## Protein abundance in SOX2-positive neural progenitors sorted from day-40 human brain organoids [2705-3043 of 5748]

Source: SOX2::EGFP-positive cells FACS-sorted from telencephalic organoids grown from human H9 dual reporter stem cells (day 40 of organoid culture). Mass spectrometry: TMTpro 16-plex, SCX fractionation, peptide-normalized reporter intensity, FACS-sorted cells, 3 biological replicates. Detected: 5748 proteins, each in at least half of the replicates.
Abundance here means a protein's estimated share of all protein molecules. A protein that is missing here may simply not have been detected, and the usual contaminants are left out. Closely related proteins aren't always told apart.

Small ribosomal subunit protein mS40 (MRPS18B) [Q9Y676]: 84 ppm; Lysine-specific demethylase 9 (RSBN1) [Q5VWQ0]: 84 ppm; Vacuolar protein sorting-associated protein 18 homolog (VPS18) [Q9P253]: 84 ppm; DNA primase small subunit (PRIM1) [P49642]: 84 ppm; Large ribosomal subunit protein mL48 (MRPL48) [Q96GC5]: 84 ppm; Sterile alpha motif domain-containing protein 1 (SAMD1) [Q6SPF0]: 84 ppm; Protein tyrosine phosphatase type IVA 2 (PTP4A2) [Q12974]: 84 ppm; Serine racemase (SRR) [Q9GZT4]: 84 ppm; Protein CMSS1 (CMSS1) [Q9BQ75]: 84 ppm; Endonuclease III-like protein 1 (NTHL1) [P78549]: 83 ppm; Cotranscriptional regulator ARB2A (ARB2A) [Q8WUF8]: 83 ppm; Large ribosomal subunit protein uL4m (MRPL4) [Q9BYD3]: 83 ppm; Biorientation of chromosomes in cell division protein 1 (BOD1) [Q96IK1]: 83 ppm; 5'-nucleotidase domain-containing protein 1 (NT5DC1) [Q5TFE4]: 83 ppm; Signal transducing adapter molecule 1 (STAM) [Q92783]: 83 ppm; SRSF protein kinase 2 (SRPK2) [P78362]: 83 ppm; Metaxin-3 (MTX3) [Q5HYI7]: 83 ppm; Myeloid leukemia factor 2 (MLF2) [Q15773]: 83 ppm; EH domain-containing protein 1 (EHD1) [Q9H4M9]: 83 ppm; RRP15-like protein (RRP15) [Q9Y3B9]: 83 ppm; NADH dehydrogenase [ubiquinone] iron-sulfur protein 7, mitochondrial (NDUFS7) [O75251]: 83 ppm; Pre-mRNA-splicing factor ATP-dependent RNA helicase DHX16 (DHX16) [O60231]: 83 ppm; Actin-like protein 6B (ACTL6B) [O94805]: 83 ppm; Zinc finger protein 609 (ZNF609) [O15014]: 83 ppm; Pre-mRNA-splicing factor ATP-dependent RNA helicase PRP16 (DHX38) [Q92620]: 83 ppm; Retinol dehydrogenase 14 (RDH14) [Q9HBH5]: 83 ppm; Guanine nucleotide-binding protein subunit alpha-13 (GNA13) [Q14344]: 83 ppm; Gem-associated protein 5 (GEMIN5) [Q8TEQ6]: 83 ppm; Dynein axonemal assembly factor 5 (DNAAF5) [Q86Y56]: 83 ppm.
DDB1- and CUL4-associated factor 1 (DCAF1) [Q9Y4B6]: 83 ppm; Small ribosomal subunit protein uS2m (MRPS2) [Q9Y399]: 82 ppm; Meiotic nuclear division protein 1 homolog (MND1) [Q9BWT6]: 82 ppm; Lysosomal acid lipase/cholesteryl ester hydrolase (LIPA) [P38571]: 82 ppm; Thioredoxin-related transmembrane protein 4 (TMX4) [Q9H1E5]: 82 ppm; Coiled-coil domain-containing protein 93 (CCDC93) [Q567U6]: 82 ppm; UPF0461 protein C5orf24 (C5orf24) [Q7Z6I8]: 82 ppm; Transmembrane 9 superfamily member 4 (TM9SF4) [Q92544]: 82 ppm; UPF0598 protein C8orf82 (C8orf82) [Q6P1X6]: 82 ppm; Target of EGR1 protein 1 (TOE1) [Q96GM8]: 82 ppm; Endoplasmic reticulum-Golgi intermediate compartment protein 3 (ERGIC3) [Q9Y282]: 82 ppm; Epidermal growth factor receptor substrate 15 (EPS15) [P42566]: 82 ppm; PHD finger protein 10 (PHF10) [Q8WUB8]: 82 ppm; Serine/threonine-protein phosphatase 2A 56 kDa regulatory subunit gamma isoform (PPP2R5C) [Q13362]: 82 ppm; Small integral membrane protein 13 (SMIM13) [P0DJ93]: 82 ppm; General transcription factor 3C polypeptide 3 (GTF3C3) [Q9Y5Q9]: 82 ppm; Glutamate--cysteine ligase regulatory subunit (GCLM) [P48507]: 82 ppm; Translocon-associated protein subunit delta (SSR4) [P51571]: 82 ppm; Endoplasmic reticulum lectin 1 (ERLEC1) [Q96DZ1]: 82 ppm; Coilin (COIL) [P38432]: 82 ppm; Mitochondrial import inner membrane translocase subunit Tim23 (TIMM23) [O14925]: 82 ppm; Nuclear respiratory factor 1 (NRF1) [Q16656]: 82 ppm; Band 4.1-like protein 3 (EPB41L3) [Q9Y2J2]: 82 ppm; Golgi SNAP receptor complex member 1 (GOSR1) [O95249]: 82 ppm; Small ribosomal subunit protein uS5m (MRPS5) [P82675]: 82 ppm; NudC domain-containing protein 1 (NUDCD1) [Q96RS6]: 81 ppm; Delta(14)-sterol reductase TM7SF2 (TM7SF2) [O76062]: 81 ppm; tRNA (guanine(37)-N(1))-methyltransferase (TRMT5) [Q32P41]: 81 ppm; Caytaxin (ATCAY) [Q86WG3]: 81 ppm.
Glycogen debranching enzyme (AGL) [P35573]: 81 ppm; Bcl-2-like protein 1 (BCL2L1) [Q07817]: 81 ppm; Trafficking protein particle complex subunit 2B (TRAPPC2B) [P0DI82]: 81 ppm; Peroxisomal membrane protein 11B (PEX11B) [O96011]: 81 ppm; SLIT-ROBO Rho GTPase-activating protein 2 (SRGAP2) [O75044]: 81 ppm; RNA-binding protein PNO1 (PNO1) [Q9NRX1]: 81 ppm; Exocyst complex component 4 (EXOC4) [Q96A65]: 81 ppm; Zinc finger protein 219 (ZNF219) [Q9P2Y4]: 81 ppm; Small ribosomal subunit protein mS39 (PTCD3) [Q96EY7]: 81 ppm; PHD finger protein 3 (PHF3) [Q92576]: 81 ppm; CXXC-type zinc finger protein 1 (CXXC1) [Q9P0U4]: 81 ppm; Prolyl 3-hydroxylase OGFOD1 (OGFOD1) [Q8N543]: 81 ppm; Dual specificity mitogen-activated protein kinase kinase 2 (MAP2K2) [P36507]: 81 ppm; Phospholipid phosphatase 3 (PLPP3) [O14495]: 81 ppm; Adenosine deaminase (ADA) [P00813]: 81 ppm; Splicing factor, suppressor of white-apricot homolog (SFSWAP) [Q12872]: 81 ppm; RING finger protein 214 (RNF214) [Q8ND24]: 81 ppm; Mitochondrial disaggregase (CLPB) [Q9H078]: 81 ppm; Translation initiation factor eIF2B subunit beta (EIF2B2) [P49770]: 81 ppm; Small COPII coat GTPase SAR1B (SAR1B) [Q9Y6B6]: 80 ppm; Mitotic spindle assembly checkpoint protein MAD1 (MAD1L1) [Q9Y6D9]: 80 ppm; Serine/threonine-protein kinase DCLK2 (DCLK2) [Q8N568]: 80 ppm; Beta-centractin (ACTR1B) [P42025]: 80 ppm; Rhomboid domain-containing protein 2 (RHBDD2) [Q6NTF9]: 80 ppm; Mitogen-activated protein kinase 14 (MAPK14) [Q16539]: 80 ppm; Retrotransposon Gag-like protein 8A (RTL8A) [Q9BWD3]: 80 ppm; GA-binding protein subunit beta-1 (GABPB1) [Q06547]: 80 ppm; LIM and senescent cell antigen-like-containing domain protein 1 (LIMS1) [P48059]: 80 ppm; Thialysine N-epsilon-acetyltransferase (SAT2) [Q96F10]: 80 ppm.
Protein PML (PML) [P29590]: 80 ppm; Adaptin ear-binding coat-associated protein 1 (NECAP1) [Q8NC96]: 80 ppm; DENN domain-containing protein 10 (DENND10) [Q8TCE6]: 80 ppm; Exocyst complex component 5 (EXOC5) [O00471]: 80 ppm; Death-inducer obliterator 1 (DIDO1) [Q9BTC0]: 80 ppm; Ras GTPase-activating-like protein IQGAP2 (IQGAP2) [Q13576]: 80 ppm; DnaJ homolog subfamily C member 10 (DNAJC10) [Q8IXB1]: 80 ppm; Large ribosomal subunit protein mL38 (MRPL38) [Q96DV4]: 80 ppm; Methyl-CpG-binding domain protein 1 (MBD1) [Q9UIS9]: 80 ppm; Protein phosphatase EYA3 (EYA3) [Q99504]: 80 ppm; Telomere-associated protein RIF1 (RIF1) [Q5UIP0]: 80 ppm; Protein MIS12 homolog (MIS12) [Q9H081]: 80 ppm; Periodic tryptophan protein 2 homolog (PWP2) [Q15269]: 79 ppm; Metallophosphoesterase MPPED2 (MPPED2) [Q15777]: 79 ppm; Ubiquitin-conjugating enzyme E2 C (UBE2C) [O00762]: 79 ppm; Adenylate kinase isoenzyme 6 (AK6) [Q9Y3D8]: 79 ppm; Histone-lysine N-methyltransferase SETMAR (SETMAR) [Q53H47]: 79 ppm; DNA polymerase alpha catalytic subunit (POLA1) [P09884]: 79 ppm; Protein cereblon (CRBN) [Q96SW2]: 79 ppm; Small ribosomal subunit protein bS16m (MRPS16) [Q9Y3D3]: 79 ppm; Polymerase delta-interacting protein 2 (POLDIP2) [Q9Y2S7]: 79 ppm; Peptidyl-prolyl cis-trans isomerase-like 4 (PPIL4) [Q8WUA2]: 79 ppm; Cyclin-K (CCNK) [O75909]: 79 ppm; TBC1 domain family member 24 (TBC1D24) [Q9ULP9]: 78 ppm; DNA repair protein complementing XP-C cells (XPC) [Q01831]: 78 ppm; Thiosulfate:glutathione sulfurtransferase (TSTD1) [Q8NFU3]: 78 ppm; Hippocalcin-like protein 1 (HPCAL1) [P37235]: 78 ppm; Large ribosomal subunit protein mL43 (MRPL43) [Q8N983]: 78 ppm; tRNA (adenine(58)-N(1))-methyltransferase non-catalytic subunit TRM6 (TRMT6) [Q9UJA5]: 78 ppm.
Peripheral plasma membrane protein CASK (CASK) [O14936]: 78 ppm; Ras-related protein Rab-2B (RAB2B) [Q8WUD1]: 78 ppm; HCLS1-binding protein 3 (HS1BP3) [Q53T59]: 78 ppm; Cytosolic iron-sulfur assembly component 2A (CIAO2A) [Q9H5X1]: 78 ppm; Ubiquitin conjugation factor E4 A (UBE4A) [Q14139]: 78 ppm; Nuclear receptor subfamily 2 group C member 2 (NR2C2) [P49116]: 78 ppm; ERI1 exoribonuclease 3 (ERI3) [O43414]: 78 ppm; AP-3 complex subunit beta-1 (AP3B1) [O00203]: 78 ppm; [Pyruvate dehydrogenase (acetyl-transferring)] kinase isozyme 3, mitochondrial (PDK3) [Q15120]: 78 ppm; WD repeat domain phosphoinositide-interacting protein 3 (WDR45B) [Q5MNZ6]: 78 ppm; Transcription initiation factor TFIID subunit 4 (TAF4) [O00268]: 78 ppm; pre-rRNA 2'-O-ribose RNA methyltransferase FTSJ3 (FTSJ3) [Q8IY81]: 78 ppm; Centrosomal protein 43 (CEP43) [O95684]: 78 ppm; Large ribosomal subunit protein mL37 (MRPL37) [Q9BZE1]: 78 ppm; Ferrochelatase, mitochondrial (FECH) [P22830]: 78 ppm; E3 ubiquitin/ISG15 ligase TRIM25 (TRIM25) [Q14258]: 78 ppm; Tubulin polymerization-promoting protein (TPPP) [O94811]: 78 ppm; Ena/VASP-like protein (EVL) [Q9UI08]: 77 ppm; Vacuolar protein sorting-associated protein 33A (VPS33A) [Q96AX1]: 77 ppm; Protein archease (ZBTB8OS) [Q8IWT0]: 77 ppm; WD repeat-containing protein 36 (WDR36) [Q8NI36]: 77 ppm; Lysine-rich nucleolar protein 1 (KNOP1) [Q1ED39]: 77 ppm; RUN and FYVE domain-containing protein 1 (RUFY1) [Q96T51]: 77 ppm; Adenylate kinase 4, mitochondrial (AK4) [P27144]: 77 ppm; Large ribosomal subunit protein mL55 (MRPL55) [Q7Z7F7]: 77 ppm; Ubiquitin carboxyl-terminal hydrolase 48 (USP48) [Q86UV5]: 77 ppm; Poly(A)-specific ribonuclease PARN (PARN) [O95453]: 77 ppm; Methylcrotonoyl-CoA carboxylase subunit alpha, mitochondrial (MCCC1) [Q96RQ3]: 77 ppm; RNA-binding protein 5 (RBM5) [P52756]: 77 ppm.
Rab-like protein 2B (RABL2B) [Q9UNT1]: 77 ppm; Guanine nucleotide-binding protein subunit alpha-11 (GNA11) [P29992]: 77 ppm; Actin nucleation-promoting factor WASL (WASL) [O00401]: 77 ppm; Tubulin-specific chaperone C (TBCC) [Q15814]: 77 ppm; ATPase family AAA domain-containing protein 3A (ATAD3A) [Q9NVI7]: 77 ppm; FAD-dependent oxidoreductase domain-containing protein 1 (FOXRED1) [Q96CU9]: 77 ppm; ATP-dependent RNA helicase SUPV3L1, mitochondrial (SUPV3L1) [Q8IYB8]: 77 ppm; NADH dehydrogenase [ubiquinone] 1 alpha subcomplex assembly factor 3 (NDUFAF3) [Q9BU61]: 77 ppm; Large ribosomal subunit protein mL63 (MRPL57) [Q9BQC6]: 77 ppm; Polycomb protein SUZ12 (SUZ12) [Q15022]: 77 ppm; STE20/SPS1-related proline-alanine-rich protein kinase (STK39) [Q9UEW8]: 77 ppm; Methylated-DNA--protein-cysteine methyltransferase (MGMT) [P16455]: 77 ppm; ELAV-like protein 4 (ELAVL4) [P26378]: 77 ppm; G patch domain-containing protein 8 (GPATCH8) [Q9UKJ3]: 77 ppm; NADH dehydrogenase [ubiquinone] 1 beta subcomplex subunit 11, mitochondrial (NDUFB11) [Q9NX14]: 77 ppm; Alpha-ketoglutarate dehydrogenase component 4 (KGD4) [P82909]: 77 ppm; Zinc finger protein 148 (ZNF148) [Q9UQR1]: 76 ppm; Nicotinate phosphoribosyltransferase (NAPRT) [Q6XQN6]: 76 ppm; Cytochrome c oxidase assembly protein COX20, mitochondrial (COX20) [Q5RI15]: 76 ppm; Serum paraoxonase/arylesterase 2 (PON2) [Q15165]: 76 ppm; Unconventional myosin-Va (MYO5A) [Q9Y4I1]: 76 ppm; Protein kinase C iota type (PRKCI) [P41743]: 76 ppm; Tether containing UBX domain for GLUT4 (ASPSCR1) [Q9BZE9]: 76 ppm; LEM domain-containing protein 2 (LEMD2) [Q8NC56]: 76 ppm; Calcium/calmodulin-dependent protein kinase type 1D (CAMK1D) [Q8IU85]: 76 ppm; Transducin-like enhancer protein 3 (TLE3) [Q04726]: 76 ppm; Presequence protease, mitochondrial (PITRM1) [Q5JRX3]: 76 ppm; Rab3 GTPase-activating protein catalytic subunit (RAB3GAP1) [Q15042]: 76 ppm; Phosphofurin acidic cluster sorting protein 1 (PACS1) [Q6VY07]: 76 ppm.
Zinc finger CCCH-type antiviral protein 1-like (ZC3HAV1L) [Q96H79]: 76 ppm; Geranylgeranyl transferase type-2 subunit alpha (RABGGTA) [Q92696]: 76 ppm; Protein MANBAL (MANBAL) [Q9NQG1]: 76 ppm; RNA polymerase II-associated protein 3 (RPAP3) [Q9H6T3]: 76 ppm; Zinc finger protein 618 (ZNF618) [Q5T7W0]: 76 ppm; Focal adhesion kinase 1 (PTK2) [Q05397]: 76 ppm; Biogenesis of lysosome-related organelles complex 1 subunit 5 (BLOC1S5) [Q8TDH9]: 76 ppm; Mitochondrial peptide methionine sulfoxide reductase (MSRA) [Q9UJ68]: 75 ppm; Transmembrane protein 201 (TMEM201) [Q5SNT2]: 75 ppm; Talin-1 (TLN1) [Q9Y490]: 75 ppm; Squalene monooxygenase (SQLE) [Q14534]: 75 ppm; G/T mismatch-specific thymine DNA glycosylase (TDG) [Q13569]: 75 ppm; 3-keto-steroid reductase/17-beta-hydroxysteroid dehydrogenase 7 (HSD17B7) [P56937]: 75 ppm; Ran-binding protein 9 (RANBP9) [Q96S59]: 75 ppm; Inner nuclear membrane protein Man1 (LEMD3) [Q9Y2U8]: 75 ppm; Bromodomain-containing protein 2 (BRD2) [P25440]: 75 ppm; Selenoprotein N (SELENON) [Q9NZV5]: 75 ppm; Protein IWS1 homolog (IWS1) [Q96ST2]: 75 ppm; Pre-mRNA-processing factor 17 (CDC40) [O60508]: 75 ppm; EKC/KEOPS complex subunit GON7 (GON7) [Q9BXV9]: 75 ppm; Alanine--tRNA ligase, mitochondrial (AARS2) [Q5JTZ9]: 75 ppm; WD repeat-containing protein 70 (WDR70) [Q9NW82]: 75 ppm; Pseudouridylate synthase 7 homolog (PUS7) [Q96PZ0]: 75 ppm; Protein XRP2 (RP2) [O75695]: 75 ppm; Proteasomal ATPase-associated factor 1 (PAAF1) [Q9BRP4]: 75 ppm; Striatin-3 (STRN3) [Q13033]: 75 ppm; Cytosolic Fe-S cluster assembly factor NUBP2 (NUBP2) [Q9Y5Y2]: 75 ppm; Trafficking protein particle complex subunit 6B (TRAPPC6B) [Q86SZ2]: 75 ppm; Mitochondrial chaperone BCS1 (BCS1L) [Q9Y276]: 75 ppm.
Protein Wiz (WIZ) [O95785]: 75 ppm; Stromal membrane-associated protein 2 (SMAP2) [Q8WU79]: 75 ppm; Protein max (MAX) [P61244]: 75 ppm; Tissue alpha-L-fucosidase (FUCA1) [P04066]: 75 ppm; Beta-soluble NSF attachment protein (NAPB) [Q9H115]: 75 ppm; Kanadaptin (SLC4A1AP) [Q9BWU0]: 74 ppm; AN1-type zinc finger protein 5 (ZFAND5) [O76080]: 74 ppm; GDP-mannose 4,6 dehydratase (GMDS) [O60547]: 74 ppm; Ras-related protein Rab-4A (RAB4A) [P20338]: 74 ppm; Protein FAM3C (FAM3C) [Q92520]: 74 ppm; Vasodilator-stimulated phosphoprotein (VASP) [P50552]: 74 ppm; DDB1- and CUL4-associated factor 13 (DCAF13) [Q9NV06]: 74 ppm; Xaa-Arg dipeptidase (PM20D2) [Q8IYS1]: 74 ppm; 3-phosphoinositide-dependent protein kinase 1 (PDPK1) [O15530]: 74 ppm; Transport and Golgi organization protein 1 homolog (MIA3) [Q5JRA6]: 74 ppm; Fumarylacetoacetase (FAH) [P16930]: 74 ppm; Prolyl endopeptidase-like (PREPL) [Q4J6C6]: 74 ppm; N-alpha-acetyltransferase 35, NatC auxiliary subunit (NAA35) [Q5VZE5]: 74 ppm; Mannose-1-phosphate guanylyltransferase regulatory subunit alpha (GMPPA) [Q96IJ6]: 74 ppm; 3-ketoacyl-CoA thiolase, peroxisomal (ACAA1) [P09110]: 74 ppm; Transmembrane protein 209 (TMEM209) [Q96SK2]: 74 ppm; BRCA1-A complex subunit Abraxas 1 (ABRAXAS1) [Q6UWZ7]: 74 ppm; NTF2-related export protein 1 (NXT1) [Q9UKK6]: 74 ppm; Microtubule-actin cross-linking factor 1, isoforms 1/2/3/4/5 (MACF1) [Q9UPN3]: 74 ppm; Transcription initiation factor TFIID subunit 6 (TAF6) [P49848]: 74 ppm; Probable cysteine--tRNA ligase, mitochondrial (CARS2) [Q9HA77]: 74 ppm; Exocyst complex component 3 (EXOC3) [O60645]: 74 ppm; Transcription factor Sp4 (SP4) [Q02446]: 74 ppm; Insulin-degrading enzyme (IDE) [P14735]: 74 ppm.
Centrosomal protein of 41 kDa (CEP41) [Q9BYV8]: 74 ppm; Large ribosomal subunit protein uL3m (MRPL3) [P09001]: 74 ppm; Junctional adhesion molecule C (JAM3) [Q9BX67]: 74 ppm; RNA-binding protein 6 (RBM6) [P78332]: 74 ppm; Ras-related GTP-binding protein C (RRAGC) [Q9HB90]: 74 ppm; Stromal cell-derived factor 2-like protein 1 (SDF2L1) [Q9HCN8]: 74 ppm; Alpha-1,3/1,6-mannosyltransferase ALG2 (ALG2) [Q9H553]: 74 ppm; Proto-oncogene tyrosine-protein kinase Src (SRC) [P12931]: 74 ppm; Large ribosomal subunit protein uL2m (MRPL2) [Q5T653]: 74 ppm; Uncharacterized protein C3orf38 (C3orf38) [Q5JPI3]: 74 ppm; WD repeat-containing protein 44 (WDR44) [Q5JSH3]: 73 ppm; E3 ubiquitin-protein ligase CBL (CBL) [P22681]: 73 ppm; Vacuolar protein sorting-associated protein 4A (VPS4A) [Q9UN37]: 73 ppm; Aladin (AAAS) [Q9NRG9]: 73 ppm; Trafficking protein particle complex subunit 5 (TRAPPC5) [Q8IUR0]: 73 ppm; Metaxin-1 (MTX1) [Q13505]: 73 ppm; Xyloside xylosyltransferase 1 (XXYLT1) [Q8NBI6]: 73 ppm; Elongator complex protein 1 (ELP1) [O95163]: 73 ppm; Cyclin-dependent kinase 16 (CDK16) [Q00536]: 73 ppm; Pogo transposable element with KRAB domain (POGK) [Q9P215]: 73 ppm; Protein transport protein Sec24B (SEC24B) [O95487]: 73 ppm; Tyrosine-protein phosphatase non-receptor type 23 (PTPN23) [Q9H3S7]: 73 ppm; Ribosome biogenesis protein SLX9 homolog (SLX9) [Q9NSI2]: 73 ppm; Bromodomain adjacent to zinc finger domain protein 1A (BAZ1A) [Q9NRL2]: 73 ppm; WW domain-binding protein 4 (WBP4) [O75554]: 73 ppm; Large ribosomal subunit protein uL10m (MRPL10) [Q7Z7H8]: 73 ppm; Ubiquinol-cytochrome c reductase complex assembly factor 6 (UQCC6) [Q69YU5]: 73 ppm; Mitochondrial import inner membrane translocase subunit Tim21 (TIMM21) [Q9BVV7]: 73 ppm; Ubiquitin-conjugating enzyme E2 S (UBE2S) [Q16763]: 73 ppm.
Large ribosomal subunit protein uL16m (MRPL16) [Q9NX20]: 73 ppm; Band 4.1-like protein 2 (EPB41L2) [O43491]: 73 ppm; SEC14 domain and spectrin repeat-containing protein 1 (SESTD1) [Q86VW0]: 73 ppm; Ribosome biogenesis protein WDR12 (WDR12) [Q9GZL7]: 73 ppm; Constitutive coactivator of PPAR-gamma-like protein 1 (FAM120A) [Q9NZB2]: 72 ppm; Selenoprotein K (SELENOK) [Q9Y6D0]: 72 ppm; tRNA-dihydrouridine(47) synthase [NAD(P)(+)]-like (DUS3L) [Q96G46]: 72 ppm; Huntingtin-interacting protein 1-related protein (HIP1R) [O75146]: 72 ppm; Nucleolar protein 16 (NOP16) [Q9Y3C1]: 72 ppm; CCR4-NOT transcription complex subunit 2 (CNOT2) [Q9NZN8]: 72 ppm; Pre-mRNA-processing factor 39 (PRPF39) [Q86UA1]: 72 ppm; Tripeptidyl-peptidase 1 (TPP1) [O14773]: 72 ppm; Tuftelin-interacting protein 11 (TFIP11) [Q9UBB9]: 72 ppm; Charged multivesicular body protein 7 (CHMP7) [Q8WUX9]: 72 ppm; GPI inositol-deacylase (PGAP1) [Q75T13]: 72 ppm; Ribosome biogenesis protein BOP1 (BOP1) [Q14137]: 72 ppm; Dimethyladenosine transferase (DIMT1) [Q9UNQ2]: 72 ppm; Electron transfer flavoprotein regulatory factor 1 (ETFRF1) [Q6IPR1]: 72 ppm; Nucleolar complex protein 4 homolog (NOC4L) [Q9BVI4]: 72 ppm; Ubiquitin-conjugating enzyme E2 E1 (UBE2E1) [P51965]: 72 ppm; Glycogen [starch] synthase, muscle (GYS1) [P13807]: 72 ppm; Phosphatidylinositol 5-phosphate 4-kinase type-2 alpha (PIP4K2A) [P48426]: 72 ppm; BOS complex subunit NCLN (NCLN) [Q969V3]: 72 ppm; Elongin-A (ELOA) [Q14241]: 72 ppm; Bystin (BYSL) [Q13895]: 72 ppm; CCR4-NOT transcription complex subunit 7 (CNOT7) [Q9UIV1]: 72 ppm; E3 ubiquitin-protein ligase TRIP12 (TRIP12) [Q14669]: 72 ppm; Calcium load-activated calcium channel (TMCO1) [Q9UM00]: 72 ppm; Palladin (PALLD) [Q8WX93]: 72 ppm.
POZ-, AT hook-, and zinc finger-containing protein 1 (PATZ1) [Q9HBE1]: 72 ppm; WD repeat-containing protein 47 (WDR47) [O94967]: 71 ppm; Mitogen-activated protein kinase kinase kinase kinase 4 (MAP4K4) [O95819]: 71 ppm; Armadillo repeat-containing protein 10 (ARMC10) [Q8N2F6]: 71 ppm; Prolyl 3-hydroxylase 1 (P3H1) [Q32P28]: 71 ppm; ARF GTPase-activating protein GIT1 (GIT1) [Q9Y2X7]: 71 ppm; Protein RRP5 homolog (PDCD11) [Q14690]: 71 ppm; Arf-GAP domain and FG repeat-containing protein 1 (AGFG1) [P52594]: 71 ppm; Torsin-1A-interacting protein 2 (TOR1AIP2) [Q8NFQ8]: 71 ppm; REST corepressor 1 (RCOR1) [Q9UKL0]: 71 ppm; Midkine (MDK) [P21741]: 71 ppm; Histone-lysine N-methyltransferase SMYD3 (SMYD3) [Q9H7B4]: 71 ppm; Transmembrane protein 126A (TMEM126A) [Q9H061]: 71 ppm; Epimerase family protein SDR39U1 (SDR39U1) [Q9NRG7]: 71 ppm; Glycerol kinase (GK) [P32189]: 71 ppm; Mediator of RNA polymerase II transcription subunit 8 (MED8) [Q96G25]: 71 ppm; Protein farnesyltransferase/geranylgeranyltransferase type-1 subunit alpha (FNTA) [P49354]: 71 ppm; Lysosomal alpha-mannosidase (MAN2B1) [O00754]: 71 ppm; E3 ubiquitin-protein ligase UBR4 (UBR4) [Q5T4S7]: 71 ppm; GPI-anchor transamidase component GPAA1 (GPAA1) [O43292]: 71 ppm; ADP-ribose pyrophosphatase, mitochondrial (NUDT9) [Q9BW91]: 71 ppm; Probable ATP-dependent RNA helicase DDX41 (DDX41) [Q9UJV9]: 71 ppm; Cytospin-A (SPECC1L) [Q69YQ0]: 71 ppm; Nucleosome-remodeling factor subunit BPTF (BPTF) [Q12830]: 71 ppm; N(4)-(beta-N-acetylglucosaminyl)-L-asparaginase (AGA) [P20933]: 70 ppm; Small ribosomal subunit protein mS31 (MRPS31) [Q92665]: 70 ppm; Septin-10 (SEPTIN10) [Q9P0V9]: 70 ppm; Ras-related protein Rab-3A (RAB3A) [P20336]: 70 ppm; Transcription factor SOX-11 (SOX11) [P35716]: 70 ppm.
tRNA (guanine(6)-N(2))-methyltransferase THUMP3 (THUMPD3) [Q9BV44]: 70 ppm; WW domain-containing adapter protein with coiled-coil (WAC) [Q9BTA9]: 70 ppm; Serine/threonine-protein kinase Nek9 (NEK9) [Q8TD19]: 70 ppm; Neurofilament medium polypeptide (NEFM) [P07197]: 70 ppm; Isobutyryl-CoA dehydrogenase, mitochondrial (ACAD8) [Q9UKU7]: 70 ppm; Breast cancer metastasis-suppressor 1-like protein (BRMS1L) [Q5PSV4]: 70 ppm; Cohesin subunit SA-1 (STAG1) [Q8WVM7]: 70 ppm; Aldehyde dehydrogenase 1A1 (ALDH1A1) [P00352]: 70 ppm; Abl interactor 1 (ABI1) [Q8IZP0]: 70 ppm; Nuclear speckle splicing regulatory protein 1 (NSRP1) [Q9H0G5]: 70 ppm; Zinc finger and SCAN domain-containing protein 18 (ZSCAN18) [Q8TBC5]: 70 ppm; Cytoplasmic FMR1-interacting protein 1 (CYFIP1) [Q7L576]: 70 ppm; Serine--tRNA ligase, mitochondrial (SARS2) [Q9NP81]: 70 ppm; Abasic site processing protein HMCES (HMCES) [Q96FZ2]: 70 ppm; Neurabin-2 (PPP1R9B) [Q96SB3]: 70 ppm; Ribosome biogenesis protein NOP53 (NOP53) [Q9NZM5]: 69 ppm; Poly [ADP-ribose] polymerase 2 (PARP2) [Q9UGN5]: 69 ppm; AT-rich interactive domain-containing protein 1B (ARID1B) [Q8NFD5]: 69 ppm; 1-acyl-sn-glycerol-3-phosphate acyltransferase gamma (AGPAT3) [Q9NRZ7]: 69 ppm; Vacuolar protein sorting-associated protein 11 homolog (VPS11) [Q9H270]: 69 ppm.